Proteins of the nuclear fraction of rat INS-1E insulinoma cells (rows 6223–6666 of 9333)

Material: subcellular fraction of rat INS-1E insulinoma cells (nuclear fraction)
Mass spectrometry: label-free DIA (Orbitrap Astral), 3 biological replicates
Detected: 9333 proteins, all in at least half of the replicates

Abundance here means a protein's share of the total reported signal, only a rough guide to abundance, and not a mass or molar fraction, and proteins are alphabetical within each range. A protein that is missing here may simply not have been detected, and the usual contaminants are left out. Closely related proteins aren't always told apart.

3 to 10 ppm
A3galt2, Alpha-1,3-galactosyltransferase 2
Aars1, Alanine--tRNA ligase, cytoplasmic
Angel2, Angel homolog 2
Anks1a, Ankyrin repeat and SAM domain-containing protein 1A
Anxa2, Annexin A2
Atg13, Autophagy-related protein 13
Bbs4, BBSome complex member BBS4
Bloc1s1, Biogenesis of lysosome-related organelles complex 1 subunit 1
Bola2, BolA-like protein 2
Brap, BRCA1-associated protein
Cast, Calpastatin
Ccdc92, Coiled-coil domain containing 92
Cdc27, Cell division cycle protein 27 homolog
Ceacam1, Cell adhesion molecule CEACAM1
Cib1, Calcium and integrin-binding protein 1
Commd9, COMM domain containing 9
Cyp4f5, Cytochrome P450 4F5
Degs1, Sphingolipid delta(4)-desaturase DES1
Dph2, 2-(3-amino-3-carboxypropyl)histidine synthase subunit 2
Edem2, alpha-1,2-Mannosidase
Emilin1, Elastin microfibril interfacer 1
ENSRNOG00000065389, Family with sequence similarity 186 member A
Entpd7, Ectonucleoside triphosphate diphosphohydrolase 7
Epha2, Ephrin type-A receptor 2
Esrra, Steroid hormone receptor ERR1
Evi5, Ecotropic viral integration site 5
Fam204a, Family with sequence similarity 204, member A
Fars2, Phenylalanine--tRNA ligase, mitochondrial
Helq, Helicase POLQ-like
Hps5, Hermansky-Pudlak syndrome 5 protein homolog
Ip6k1, Inositol hexakisphosphate kinase 1
Itgb3, Integrin beta-3
Kcnh6, Voltage-gated inwardly rectifying potassium channel KCNH6
Loxl2, Lysyl oxidase homolog
Lrrc57, Leucine-rich repeat-containing protein 57
Max, Protein max
Me3, Malic enzyme
Mis12, Protein MIS12 homolog
Mkrn1, RING-type E3 ubiquitin transferase
Mrpl12, Large ribosomal subunit protein bL12m
Naa35, N-alpha-acetyltransferase 35, NatC auxiliary subunit
Ndst1, Bifunctional heparan sulfate N-deacetylase/N-sulfotransferase 1
Nufip1, FMR1-interacting protein NUFIP1
Pcbd2, 4a-hydroxytetrahydrobiopterin dehydratase
Pcdhgc5, Protocadherin gamma subfamily B, 7
Pdcd5, Programmed cell death protein 5
Pias2, Protein inhibitor of activated STAT, 2
Pitpnm1, Membrane-associated phosphatidylinositol transfer protein 1
Plcg1, 1-phosphatidylinositol 4,5-bisphosphate phosphodiesterase gamma
Pou3f2, POU domain, class 3, transcription factor 2
Prrt1, Proline-rich transmembrane protein 1
Psmg3, Proteasome assembly chaperone 3
Rhoc, Ras homolog family member C
Rnaset2, Ribonuclease T2
Sapcd2, Suppressor APC domain containing 2
Sgsm2, Small G protein signaling modulator 2
Shkbp1, SH3KBP1-binding protein 1
Slc25a32, Solute carrier family 25 member 32
Slc35a5, Solute carrier family 35, member A5
Slc38a9, Neutral amino acid transporter 9
Slc41a3, Solute carrier family 41 member
Smad1, Mothers against decapentaplegic homolog
Snapin, SNARE-associated protein Snapin
Sp4, Sp4 transcription factor
St3gal6, Type 2 lactosamine alpha-2,3-sialyltransferase
Tacc2, Transforming, acidic coiled-coil containing protein 2
Tanc1, Protein TANC2
Tarbp2, RISC-loading complex subunit TARBP2
Tbl1xr1, F-box-like/WD repeat-containing protein TBL1XR1
Tex264, Testis expressed 264
Tfb2m, Dimethyladenosine transferase 2, mitochondrial
Thsd7a, Thrombospondin type-1 domain-containing protein 7A
Tmem177, Transmembrane protein 177
Tmem219, Transmembrane protein 219
Tmppe, Transmembrane protein with metallophosphoesterase domain
Trappc11, Trafficking protein particle complex subunit 11
Ttll12, Tubulin tyrosine ligase like 12
Ublcp1, Ubiquitin-like domain-containing CTD phosphatase 1
Usp1, Ubiquitin carboxyl-terminal hydrolase 1
Usp12, Ubiquitin carboxyl-terminal hydrolase 12
Zfp708, Zinc finger protein 708
Zfp950l2, Zinc finger protein 950 like 2
Zfp955a, Zinc finger protein 955A
Znf354a, Zinc finger protein 354A
Znf384, Zinc finger protein 384
Zng1a, Zn regulated GTPase metalloprotein activator 1A

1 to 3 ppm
Abhd13, Protein ABHD13
Abhd15, Abhydrolase domain containing 15
Adam23, ADAM metallopeptidase domain 23
Adap1, ArfGAP with dual PH domains 1
Adck2, NADH:ubiquinone oxidoreductase subunit B2
Adcyap1r1, Pituitary adenylate cyclase-activating polypeptide type I receptor
Adprh, ADP-ribosylhydrolase ARH1
Adprs, ADP-ribosylhydrolase ARH3
Adsl, Adenylosuccinate lyase
Aff1, ALF transcription elongation factor 1
Akap12, A-kinase anchor protein 12
Akt2, RAC-beta serine/threonine-protein kinase
Aldh16a1, Aldehyde dehydrogenase family 16 member A1
Aldh4a1, Multifunctional fusion protein
Alpl, Alkaline phosphatase, tissue-nonspecific isozyme
Amigo1, Amphoterin-induced protein 1
Amz2, Archaemetzincin-2
Ankrd13d, Ankyrin repeat domain 13D
Ankrd52, Ankyrin repeat domain 52
Ap3s2, Adaptor related protein complex 3 subunit sigma 2
Appl1, Adaptor protein, phosphotyrosine interacting with PH domain and leucine zipper 1
Aprt, Adenine phosphoribosyltransferase
Arf2, ADP-ribosylation factor 2
Arhgap22, Rho GTPase activating protein 22
Arhgap24, Rho GTPase-activating protein 24
Arhgap35, Rho GTPase-activating protein 35
Arhgap5, Rho GTPase-activating protein 5
Arhgef16, LOC687105 protein
Armcx4, Armadillo repeat containing, X-linked 4
Asap2, ArfGAP with SH3 domain, ankyrin repeat and PH domain 2
Astn1, Astrotactin 1
Atg2a, Autophagy related 2A
Axin1, Axin-1
Bace1, Beta-secretase 1
Bbs9, Bardet-Biedl syndrome 9
Becn1, Beclin-1
Bltp3b, Bridge-like lipid transfer protein family member 3B
Blvra, Biliverdin reductase A
Bmp3, Bone morphogenetic protein 3
Borcs8, BLOC-1 related complex subunit 8
Bsdc1, BSD domain containing 1
Btbd10, BTB domain containing 10
Bzw2, eIF5-mimic protein 1
C19h1orf198, Similar to human chromosome 1 open reading frame 198
C1h19orf12, Similar to human chromosome 19 open reading frame 12
C5h9orf85, Uncharacterized protein
Camk4, Calcium/calmodulin-dependent protein kinase type IV
Ccdc167, Coiled-coil domain-containing protein 167
Ccdc71l, Coiled-coil domain containing 71-like
Ccdc85b, FOS like 1, AP-1 transcription factor subunit
Ccdc9, Coiled-coil domain containing 9
Ccnl2, Cyclin-L2
Ccpg1, Cell cycle progression 1
Ccser1, Coiled-coil serine-rich protein 1
Cdk2ap1, Cyclin-dependent kinase 2 associated protein 1
Cdkn2aipnl, CDKN2AIP N-terminal-like protein
Cebpb, CCAAT/enhancer-binding protein beta
Cep164, Centrosomal protein 164
Cep44, Centrosomal protein of 44 kDa
Chrac1, Chromatin accessibility complex subunit 1
Ciapin1, Anamorsin
Clcn6, Chloride channel protein
Clic4, Chloride intracellular channel protein
Cnot4, CCR4-NOT transcription complex, subunit 4
Cog5, Conserved oligomeric Golgi complex subunit 5
Commd4, COMM domain containing 4
Cops7a, COP9 signalosome subunit 7A
Coq3, Ubiquinone biosynthesis O-methyltransferase, mitochondrial
Coro6, Coronin
Cpeb3, Cytoplasmic polyadenylation element binding protein 3
Crkl, Crk-like protein
Crlf1, Cytokine receptor-like factor 1
Crtc3, CREB regulated transcription coactivator 3
Cryzl1, Crystallin zeta like 1
Csgalnact2, Hexosyltransferase
Csnk1e, non-specific serine/threonine protein kinase
Ctdp1, RNA polymerase II subunit A C-terminal domain phosphatase
Ctps2, CTP synthase 2
Ctu2, Cytoplasmic tRNA 2-thiolation protein 2
Dact2, Dishevelled-binding antagonist of beta-catenin 2
Dcaf8, DDB1- and CUL4-associated factor 8
Ddx19b, RNA helicase
Dennd2a, DENN domain containing 2A
Denr, Density-regulated protein
Des, Desmin
Dgcr2, DiGeorge syndrome critical region gene 2
Dgke, Diacylglycerol kinase
Dipk1a, Divergent protein kinase domain 1A
Dmtf1, Cyclin-D-binding Myb-like transcription factor 1
Dmwd, DM1 locus, WD repeat containing
Dmxl2, Dmx-like 2
Dscc1, Sister chromatid cohesion protein DCC1
E2f6, E2F transcription factor 6
Ears2, Nondiscriminating glutamyl-tRNA synthetase EARS2, mitochondrial
Edrf1, Erythroid differentiation regulatory factor 1
Eefsec, Selenocysteine-specific elongation factor
Eeig1, Estrogen-induced osteoclastogenesis regulator 1
Egfr, Receptor protein-tyrosine kinase
Eif2b2, Translation initiation factor eIF2B subunit beta
Elovl7, Very long chain fatty acid elongase 7
Engase, mannosyl-glycoprotein endo-beta-N-acetylglucosaminidase
ENSRNOG00000063117, LINE-1 retrotransposable element ORF1 protein
ENSRNOG00000068549, Non-histone chromosomal protein HMG-17
ENSRNOG00000068622, Zinc finger protein 431-like
Ercc5, ERCC excision repair 5, endonuclease
Evi5l, Ecotropic viral integration site 5-like
Exoc6b, Exocyst complex component
Fads3, Fatty acid desaturase 3
Fam110b, Protein FAM110B
Fam83f, Family with sequence similarity 83, member F
Fbxl15, F-box/LRR-repeat protein 15
Fbxo22, F-box protein 22
Fbxo25, F-box only protein 25
Fbxo46, F-box only protein 46
Fgf12, Fibroblast growth factor 12
Fhip1b, FHF complex subunit HOOK-interacting protein 1B
Fhip2a, FHF complex subunit HOOK interacting protein 2A
Fhl3, Four and a half LIM domains protein 3
Fignl1, Fidgetin-like protein 1
Firrm, FIGNL1-interacting regulator of recombination and mitosis
Flcn, Folliculin
Foxk2, Forkhead box K2
Foxp4, Forkhead box P4
Gabpb2, GA binding protein transcription factor subunit beta 2
Gdap2, Ganglioside-induced differentiation-associated-protein 2
Glo1, Lactoylglutathione lyase
Gmeb1, Glucocorticoid modulatory element-binding protein 1
Gnpda2, Glucosamine-6-phosphate deaminase 2
Got1, Aspartate aminotransferase, cytoplasmic
Gpat3, Glycerol-3-phosphate acyltransferase 3
Gramd4, GRAM domain-containing protein 4
Grk3, G protein-coupled receptor kinase
Grk5, G protein-coupled receptor kinase
Gspt2, G1 to S phase transition 2
Heatr6, HEAT repeat-containing protein 6
Hectd1, E3 ubiquitin-protein ligase
Hmgcs1, Hydroxymethylglutaryl-CoA synthase, cytoplasmic
Hoxc10, Homeobox protein Hox-C10
Hps3, Hermansky-Pudlak syndrome 3 protein homolog
Hrob, Homologous recombination OB-fold protein
Hsd17b7, 3-keto-steroid reductase/17-beta-hydroxysteroid dehydrogenase 7
Iba57, Iron-sulfur cluster assembly factor IBA57, mitochondrial
Ifngr1, Interferon gamma receptor 1
Inpp1, Inositol polyphosphate 1-phosphatase
Inpp4a, Inositol polyphosphate-4-phosphatase type I A
Itprip, Inositol 1,4,5-trisphosphate receptor-interacting protein
Jrk, Jrk helix-turn-helix protein
Kctd9, BTB/POZ domain-containing protein KCTD9
Klhl11, Kelch-like protein 11
Kntc1, Kinetochore associated 1
Ksr2, Kinase suppressor of ras 2
Lactb2, Endoribonuclease LACTB2
Ldah, Lipid droplet-associated hydrolase
Ldhd, Probable D-lactate dehydrogenase, mitochondrial
Lgr4, Leucine-rich repeat-containing G-protein coupled receptor 4
Lias, Lipoyl synthase, mitochondrial
Lig1, DNA ligase
Lin9, Lin-9 DREAM MuvB core complex component
Lipa, Lysosomal acid lipase/cholesteryl ester hydrolase
Lpin1, phosphatidate phosphatase
Lratd2, LRAT domain containing 2
Lrp8, Low-density lipoprotein receptor-related protein 8
Lrrc75a, Leucine rich repeat containing 75A
Lsm11, U7 snRNA-associated Sm-like protein LSm11
Macir, Macrophage immunometabolism regulator
Map3k20, Mitogen-activated protein kinase kinase kinase 20
Map3k4, Mitogen-activated protein kinase kinase kinase 4
Map3k7, Mitogen-activated protein kinase kinase kinase 7
Mapk4, Mitogen-activated protein kinase 4
Mapk9, Mitogen-activated protein kinase 9
Masp2, MBL associated serine protease 2
Mat1a, S-adenosylmethionine synthase
Maz, MYC associated zinc finger protein
Mb21d2, Nucleotidyltransferase MB21D2
Mbtd1, Mbt domain containing 1
Mcph1, Microcephalin
Med11, Mediator of RNA polymerase II transcription subunit 11
Med13, Mediator of RNA polymerase II transcription subunit 13
Mfhas1, Multifunctional ROCO family signaling regulator 1
Mgll, Monoglyceride lipase
Mid2, RING-type E3 ubiquitin transferase
Mipep, Mitochondrial intermediate peptidase
Mkln1, Muskelin
Mlst8, Target of rapamycin complex subunit LST8
Mme, Neprilysin
Mrpl43, Large ribosomal subunit protein mL43
Mrpl52, Large ribosomal subunit protein mL52
Mtfp1, Mitochondrial fission process protein 1
Mtfr2, Mitochondrial fission regulator 2
Mtmr11, Myotubularin related protein 11
Mtmr3, Phosphatidylinositol-3,5-bisphosphate 3-phosphatase MTMR3
Mvd, Diphosphomevalonate decarboxylase
Myrf, Myelin regulatory factor
Nampt, Nicotinamide phosphoribosyltransferase
Narf, Nuclear prelamin A recognition factor
Nars2, asparagine--tRNA ligase
Ncoa1, Nuclear receptor coactivator
Ndfip1, NEDD4 family-interacting protein 1
Nfia, Nuclear factor 1
Nfkb1, Nuclear factor NF-kappa-B p105 subunit
Niban2, Protein Niban 2
Nphp1, Nephrocystin-1
Nt5c3b, 7-methylguanosine phosphate-specific 5'-nucleotidase
Ntan1, N-terminal asparagine amidase
Nudt9, ADP-ribose pyrophosphatase, mitochondrial
Odad4, Outer dynein arm-docking complex subunit 4
Ogg1, N-glycosylase/DNA lyase
Osbpl2, Oxysterol-binding protein
Otud3, OTU domain-containing protein 3
Oxsr1, Serine/threonine-protein kinase OSR1
Pacsin2, Protein kinase C and casein kinase substrate in neurons 2 protein
Pafah2, Platelet-activating factor acetylhydrolase 2, cytoplasmic
Pak3, Serine/threonine-protein kinase PAK 3
Papss1, Bifunctional 3'-phosphoadenosine 5'-phosphosulfate synthase 1
Parp4, Poly [ADP-ribose] polymerase
Pbdc1, Polysaccharide biosynthesis domain containing 1
Pcbp4, Poly(rC) binding protein 4
Pcca, Propionyl-CoA carboxylase alpha chain, mitochondrial
Pcgf5, Polycomb group RING finger protein 5
Pdk2, [Pyruvate dehydrogenase (acetyl-transferring)] kinase isozyme 2, mitochondrial
Pex11b, Peroxisomal biogenesis factor 11 beta
Pfas, Phosphoribosylformylglycinamidine synthase
Pfdn4, Prefoldin subunit 4
Pgls, 6-phosphogluconolactonase
Phf12, PHD finger protein 12
Phf20, PHD finger protein 20
Phtf1, Protein PHTF1
Phyhipl, Phytanoyl-CoA hydroxylase-interacting protein-like
Pml, PML nuclear body scaffold
Poli, DNA polymerase iota
Polr1f, DNA-directed RNA polymerase subunit
Pomk, Protein O-mannose kinase
Ppox, Amine oxidase
Ppp1r13l, Protein phosphatase 1, regulatory subunit 13 like
Ppp2r2d, Serine/threonine-protein phosphatase 2A 55 kDa regulatory subunit B
Ppp5c, Serine/threonine-protein phosphatase 5
Prex1, Phosphatidylinositol 3,4,5-trisphosphate-dependent Rac exchanger 1 protein
Prmt3, Protein arginine N-methyltransferase 3
Prune1, Exopolyphosphatase PRUNE1
Psph, Phosphoserine phosphatase
Ptpn6, Tyrosine-protein phosphatase non-receptor type
Ptpn9, Tyrosine-protein phosphatase non-receptor type 9
Qpctl, Glutaminyl-peptide cyclotransferase-like protein
Rab11fip4, Rab11 family-interacting protein 4
Rabgap1, RAB GTPase activating protein 1
Rad9a, Cell cycle checkpoint control protein
Rai2, Retinoic acid induced 2
Rb1cc1, RB1-inducible coiled-coil protein 1
Rbl1, Retinoblastoma-like protein 1
Rbm12, RNA-binding protein 12
Rchy1, RING finger and CHY zinc finger domain-containing protein 1
Reep4, Receptor expression-enhancing protein 4
Ret, Proto-oncogene tyrosine-protein kinase receptor Ret
Rexo2, Oligoribonuclease, mitochondrial
Rhpn2, Rhophilin-2
Rictor, RPTOR independent companion of MTOR, complex 2
Riok1, Serine/threonine-protein kinase RIO1
Riok3, Serine/threonine-protein kinase RIO3
Ripk1, Receptor-interacting serine/threonine-protein kinase 1
Rita1, RBPJ-interacting and tubulin-associated protein 1
Rmc1, Regulator of MON1-CCZ1
Rnf170, E3 ubiquitin-protein ligase RNF170
Rpia, Ribose-5-phosphate isomerase
Rpp14, Ribonuclease P/MRP subunit p14
Rps6kc1, Ribosomal protein S6 kinase delta-1
Rrm2b, ribonucleoside-diphosphate reductase
Sdc4, Syndecan-4
Sdr39u1, Short chain dehydrogenase/reductase family 39U, member 1
Selenoi, Selenoprotein I
Sema3g, Semaphorin 3G
Septin6, Septin
Serac1, Protein SERAC1
Sez6, Seizure related 6 homolog
Sh3bp1, SH3 domain-binding protein 1
Sh3d19, SH3 domain containing 19
Sh3yl1, SH3 domain-containing YSC84-like protein 1
Siah1, E3 ubiquitin-protein ligase SIAH1
Sirt6, protein acetyllysine N-acetyltransferase
Slain1, SLAIN motif family, member 1
Slc16a7, Monocarboxylate transporter 2
Slc22a15, Solute carrier family 22, member 15
Slc25a14, Solute carrier family 25 member 14
Slc25a36, Solute carrier family 25 member 36
Slc25a39, Mitochondrial glutathione transporter SLC25A39
Slc25a44, Solute carrier family 25 member 44
Slc49a4, Solute carrier family 49 member 4
Slc66a2, Solute carrier family 66 member 2
Smg5, Nonsense-mediated mRNA decay factor
Smim20, Small integral membrane protein 20
Snx17, Sorting nexin-17
Sos1, SOS Ras/Rac guanine nucleotide exchange factor 1
Spast, Spastin
Spmip4, Sperm-associated microtubule inner protein 4
Spry4, Sprouty RTK signaling antagonist 4
Srgap2, SLIT-ROBO Rho GTPase-activating protein 2
St6galnac4, ST6 N-acetylgalactosaminide alpha-2,6-sialyltransferase 4
Stard10, START domain-containing protein 10
Stard4, StAR-related lipid transfer protein 4
Stk4, non-specific serine/threonine protein kinase
Tab1, TGF-beta activated kinase 1/MAP3K7 binding protein 1
Tacc1, Transforming, acidic coiled-coil containing protein 1
Tap2, Antigen peptide transporter 2
Tcaf1, TRPM8 channel-associated factor 1
Tead3, Transcriptional enhancer factor TEF-5
Tesc, Calcineurin B homologous protein 3
Tha1, Threonine aldolase 1
Thap4, Peroxynitrite isomerase THAP4
Thop1, Thimet oligopeptidase
Thumpd3, THUMP domain containing 3
Timm13, Mitochondrial import inner membrane translocase subunit Tim13
Timm8a, Mitochondrial import inner membrane translocase subunit Tim8 A
Tk2, Thymidine kinase 2, mitochondrial
Tmc5, Transmembrane channel-like protein
Tmcc2, Transmembrane and coiled-coil domain family 2
Tmed8, GOLD domain-containing protein
Tmem101, Transmembrane protein 101
Tmem104, Transmembrane protein 104
Tmem106b, Transmembrane protein 106B
Tmem131l, Transmembrane protein 131-like
Tmem134, Transmembrane protein 134
Tmem222, Transmembrane protein 222
Tmem35b, Transmembrane protein 35B
Tonsl, Tonsoku-like protein
Trafd1, TRAF-type zinc finger domain-containing protein 1
Trim13, E3 ubiquitin-protein ligase TRIM13
Trim62, Tripartite motif-containing 62
Trmt10b, tRNA methyltransferase 10 homolog B
Trub1, Pseudouridylate synthase TRUB1
Ttc5, Tetratricopeptide repeat protein 5
Ube2a, Ubiquitin-conjugating enzyme E2A
Ube2g2, Ubiquitin-conjugating enzyme E2G 2
Ube4b, Ubiquitin conjugation factor E4
Unc5a, Netrin receptor UNC5A
Uvssa, UV-stimulated scaffold protein A
Uxt, Protein UXT
Vipas39, Spermatogenesis-defective protein 39 homolog
Vps4a, Vacuolar protein sorting-associated protein 4A
Vps50, Syndetin
Vps9d1, VPS9 domain containing 1
Wbp4, WW domain-binding protein 4
Wdr19, WD repeat-containing protein 19
Wwp2, E3 ubiquitin-protein ligase
Zcchc18, Zinc finger, CCHC domain containing 18
Zdhhc2, Palmitoyltransferase ZDHHC2
Zfp146, Zinc finger protein OZF
Zfp518b, Zinc finger protein 518B
Zfp599, Zinc finger protein 599
Zfp709, Zinc finger protein 709
Zfp710, Zinc finger protein 710
Zfp711, Zinc finger protein 711
Zfp770, Zinc finger protein 770
Zfp773-ps1, Zinc finger protein 773, pseudogene 1
Zfp808l2, Zinc finger protein 808 like 2
Zfp821, Zinc finger protein 821
Zfp868, Similar to expressed sequence AI449175
Zhx1, Zinc fingers and homeoboxes protein 1
Zkscan8, Zinc finger with KRAB and SCAN domains 8
Zrsr2-ps1, Zinc finger (CCCH type), RNA binding motif and serine/arginine rich 1